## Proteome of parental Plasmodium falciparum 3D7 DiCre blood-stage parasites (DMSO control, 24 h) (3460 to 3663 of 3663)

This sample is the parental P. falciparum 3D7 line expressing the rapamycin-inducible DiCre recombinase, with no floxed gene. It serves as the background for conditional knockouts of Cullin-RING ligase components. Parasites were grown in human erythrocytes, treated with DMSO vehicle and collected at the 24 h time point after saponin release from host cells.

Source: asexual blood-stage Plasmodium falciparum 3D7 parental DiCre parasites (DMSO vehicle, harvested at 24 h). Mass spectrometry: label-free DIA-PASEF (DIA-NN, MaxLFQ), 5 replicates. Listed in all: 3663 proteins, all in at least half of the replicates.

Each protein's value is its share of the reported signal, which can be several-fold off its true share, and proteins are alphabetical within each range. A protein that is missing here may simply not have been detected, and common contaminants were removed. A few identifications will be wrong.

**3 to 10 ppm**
symbol	description
myb1	Myb1 protein
PF3D7_0105400.2	Uncharacterized protein
PF3D7_0109700	rRNA biogenesis protein RRP36
PF3D7_0206900.2	Merozoite surface protein 5
PF3D7_0212700	SRR1-like protein
PF3D7_0212800	Multidrug efflux pump, putative
PF3D7_0220500	Uncharacterized protein
PF3D7_0300900	Stevor-like
PF3D7_0309900	Uncharacterized protein
PF3D7_0312200	Tetratricopeptide repeat protein, putative
PF3D7_0314800	Uncharacterized protein
PF3D7_0315500	Large ribosomal subunit protein uL29m
PF3D7_0317900	BIR protein
PF3D7_0318500	Uncharacterized protein
PF3D7_0407100	Methyltransferase, putative
PF3D7_0422900	Methyltransferase, putative
PF3D7_0423000	Uncharacterized protein
PF3D7_0508600	Uncharacterized protein
PF3D7_0511600	Apical rhoptry neck protein
PF3D7_0514800	Kinase
PF3D7_0521300	Zinc finger protein, putative
PF3D7_0525700	Uncharacterized protein
PF3D7_0530400	Uncharacterized protein
PF3D7_0602000	Zinc finger protein, putative
PF3D7_0602900	Uncharacterized protein
PF3D7_0604800	RAP protein, putative
PF3D7_0605000	Large ribosomal subunit protein uL24c
PF3D7_0605300	Aurora kinase
PF3D7_0607200	RING zinc finger protein, putative
PF3D7_0608100	Uncharacterized protein
PF3D7_0608300	Heptatricopeptide repeat-containing protein, putative
PF3D7_0616100	Uncharacterized protein
PF3D7_0623300	EGF-like membrane protein, putative
PF3D7_0624100	Uncharacterized protein
PF3D7_0625200	Uncharacterized protein
PF3D7_0625800	Uncharacterized protein
PF3D7_0628900	RAP protein, putative
PF3D7_0718700	Uncharacterized protein
PF3D7_0728300	Uncharacterized protein
PF3D7_0730000	Uncharacterized protein
PF3D7_0806400	UDP-N-acetylglucosamine transferase subunit ALG13
PF3D7_0811800	Uncharacterized protein
PF3D7_0815900	Dihydrolipoyl dehydrogenase, apicoplast
PF3D7_0817100	tRNA modification GTPase, putative
PF3D7_0819700	Uncharacterized protein
PF3D7_0821100	Protein kinase 1
PF3D7_0828200	leucine--tRNA ligase
PF3D7_0828400	Mitochondrial inner membrane protein OXA1, putative
PF3D7_0900400	Rifin
PF3D7_0902100	non-specific serine/threonine protein kinase
PF3D7_0906890	Uncharacterized protein
PF3D7_0911100	START domain-containing protein
PF3D7_0915500	Uncharacterized protein
PF3D7_0926500	Tetratricopeptide repeat protein, putative
PF3D7_0929300	Uncharacterized protein
PF3D7_0933400	Uncharacterized protein
PF3D7_0933700	Uncharacterized protein
PF3D7_1002500	thiol oxidase
PF3D7_1006400	Heptatricopeptide repeat-containing protein, putative
PF3D7_1007400	Uncharacterized protein
PF3D7_1011500	Uncharacterized protein
PF3D7_1017200	Enoyl-CoA hydratase-related protein, putative
PF3D7_1018000	tRNA pseudouridine(55) synthase
PF3D7_1018800	DUF155 domain-containing protein
PF3D7_1026300	Uncharacterized protein
PF3D7_1029100.1	Uncharacterized protein
PF3D7_1029900	Origin recognition complex subunit 3
PF3D7_1030300	Uncharacterized protein
PF3D7_1037900	Uncharacterized protein
PF3D7_1038500	Uncharacterized protein
PF3D7_1102600	Pv-fam-d protein
PF3D7_1108800	Uncharacterized protein
PF3D7_1113600	Uncharacterized protein
PF3D7_1115500	AP2 domain transcription factor, putative
PF3D7_1121200	Uncharacterized protein
PF3D7_1122800	non-specific serine/threonine protein kinase
PF3D7_1124200	Thioredoxin-like protein, putative
PF3D7_1125300	DNA-directed RNA polymerase
PF3D7_1126600	Steryl ester hydrolase, putative
PF3D7_1134400	Uncharacterized protein
PF3D7_1145500	ABC transporter B family member 3, putative
PF3D7_1204500	Uncharacterized protein
PF3D7_1206400	Rhodanese like protein, putative
PF3D7_1208000	Apicoplast ribosomal protein L29, putative
PF3D7_1220500	18S rRNA aminocarboxypropyltransferase
PF3D7_1222000	3'-phosphate/5'-hydroxy nucleic acid ligase
PF3D7_1225100	Isoleucine--tRNA ligase, putative
PF3D7_1228500	RNA pseudouridylate synthase, putative
PF3D7_1228900	Uncharacterized protein
PF3D7_1229700	Uncharacterized protein
PF3D7_1242100	Uncharacterized protein
PF3D7_1244000	Glucose inhibited division protein a homologue, putative
PF3D7_1246500	Methyltransferase, putative
PF3D7_1251700	Tryptophan--tRNA ligase
PF3D7_1307600	DNA-directed RNA polymerase subunit alpha, putative
PF3D7_1308600	Uncharacterized protein
PF3D7_1308700	Uncharacterized protein
PF3D7_1314400	Uncharacterized protein
PF3D7_1320200	TBC domain protein, putative
PF3D7_1334600	MSP7-like protein
PF3D7_1337700	Phosphoinositide-binding protein PH2
PF3D7_1346900	Uncharacterized protein
PF3D7_1351600	glycerol kinase
PF3D7_1351900	Uncharacterized protein
PF3D7_1354100	Uncharacterized protein
PF3D7_1356700	DnaJ protein, putative
PF3D7_1356800	Serine/threonine protein kinase, putative
PF3D7_1357600	Uncharacterized protein
PF3D7_1368500	Heptatricopeptide repeat-containing protein, putative
PF3D7_1372000	Plasmodium RESA N-terminal domain-containing protein
PF3D7_1372800	Stevor
PF3D7_1405300	DNA-directed primase/polymerase protein
PF3D7_1411700	Methyltransferase, putative
PF3D7_1416800	lysine--tRNA ligase
PF3D7_1428500	Protein kinase, putative
PF3D7_1429700	Mitochondrial ribosomal protein L15, putative
PF3D7_1431200	OST-HTH associated domain protein, putative
PF3D7_1431500	Mitogen-activated protein kinase
PF3D7_1432300	Importin N-terminal domain-containing protein
PF3D7_1435900	Ubiquinol-cytochrome c chaperone domain-containing protein
PF3D7_1445500	Nuclear nucleic acid-binding protein C1D
PF3D7_1448900	Uncharacterized protein
PF3D7_1449800	Uncharacterized protein
PF3D7_1452900	Uncharacterized protein
PF3D7_1456600	Mitochondrial ribosomal protein L28, putative
PF3D7_1460800	snRNA-activating protein complex subunit 3, putative
PF3D7_1470100	Uncharacterized protein
PF3D7_1474100	Mitochondrial ribosomal protein L20, putative
PFA0635c	Uncharacterized protein PFA0635c
Q8I465	
Sir2A	NAD-dependent protein deacylase Sir2A
SUB3	Subtilisin-like protease 3
SufA	Iron-sulfur cluster assembly protein SufA
SufS	Cysteine desulfurase SufS

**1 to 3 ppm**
gene	protein name
LipL2	Inactive lipoate--protein ligase 2
PF3D7_0107200	CCR4 domain-containing protein 3, putative
PF3D7_0110200	Sulfhydryl oxidase
PF3D7_0208000	Serine repeat antigen 1
PF3D7_0214700	Uncharacterized protein
PF3D7_0218100	Uncharacterized protein
PF3D7_0219300	Uncharacterized protein
PF3D7_0219500	Pseudouridine synthase, putative
PF3D7_0311900	Heptatricopeptide repeat-containing protein, putative
PF3D7_0418400	LSM domain-containing protein
PF3D7_0501400	Interspersed repeat antigen
PF3D7_0502800	DnaJ protein, putative
PF3D7_0506700	GTPase-activating protein, putative
PF3D7_0512800	Uncharacterized protein
PF3D7_0529100	Thioredoxin-like protein, putative
PF3D7_0531100	Uncharacterized protein
PF3D7_0532600	Uncharacterized protein
PF3D7_0602800	JmjC domain-containing protein, putative
PF3D7_0607300	Uroporphyrinogen decarboxylase
PF3D7_0616600	Homologous recombination OB-fold protein OB-fold domain-containing protein
PF3D7_0617600	Stevor
PF3D7_0621000	RNA polymerase sigma-70 region 3 domain-containing protein
PF3D7_0622700	Apicoplast integral membrane protein
PF3D7_0623700	ATP-dependent RNA helicase SUV3, putative
PF3D7_0624700	N-acetylglucosaminylphosphatidylinositol deacetylase
PF3D7_0706300	Uncharacterized protein
PF3D7_0817000	NEDD8-activating enzyme E1 catalytic subunit
PF3D7_0826000	Uncharacterized protein
PF3D7_0911600	Uncharacterized protein
PF3D7_0913100	Heptatricopeptide repeat-containing protein, putative
PF3D7_0913900	arginine--tRNA ligase
PF3D7_1002300	Uncharacterized protein
PF3D7_1010000	Large ribosomal subunit protein mL43
PF3D7_1019100	Uncharacterized protein
PF3D7_1020500	Ribosomal silencing factor RsfS, putative
PF3D7_1025700	Uncharacterized protein
PF3D7_1027000	Uncharacterized protein
PF3D7_1041200	Rifin
PF3D7_1106100	Apicoplast ribosomal protein S15, putative
PF3D7_1114500	Uncharacterized protein
PF3D7_1123700	Large ribosomal subunit protein mL54
PF3D7_1142000	Heptatricopeptide repeat-containing protein, putative
PF3D7_1143500	Regulator of chromosome condensation
PF3D7_1204100	Uncharacterized protein
PF3D7_1209800	ATP synthase mitochondrial F1 complex assembly factor 1, putative
PF3D7_1210900	GPI mannosyltransferase 1
PF3D7_1215600	Succinate dehydrogenase assembly factor 4, mitochondrial
PF3D7_1222400	AP2 domain transcription factor
PF3D7_1231400	Amino acid transporter, putative
PF3D7_1239100	Large ribosomal subunit protein uL23m
PF3D7_1309900	Uncharacterized protein
PF3D7_1329800	Uncharacterized protein
PF3D7_1331500	CCAAT-box DNA binding protein subunit B
PF3D7_1336100	Uncharacterized protein
PF3D7_1342900	AP2 domain transcription factor, putative
PF3D7_1349400	Cytidine and deoxycytidylate deaminase, putative
PF3D7_1356400	Phosphatase 2A regulatory subunit-related protein, putative
PF3D7_1365300	Uncharacterized protein
PF3D7_1429000	Protein archease-like
PF3D7_1431800	Apyrase, putative
PF3D7_1444700	Shikimate dehydrogenase, putative
PF3D7_1464100	Uncharacterized protein
PF3D7_1476000	Uncharacterized protein
PSH2	ATP-dependent RNA helicase

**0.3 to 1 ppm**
symbol	name
PF3D7_0505300	UDP-N-acetylglucosamine transporter, putative
PF3D7_0623800	Tyrosine kinase-like protein, putative
PF3D7_0814500	Uncharacterized protein
PF3D7_1200200	Rifin
PF3D7_1222900	Uncharacterized protein
PF3D7_1477100	Uncharacterized protein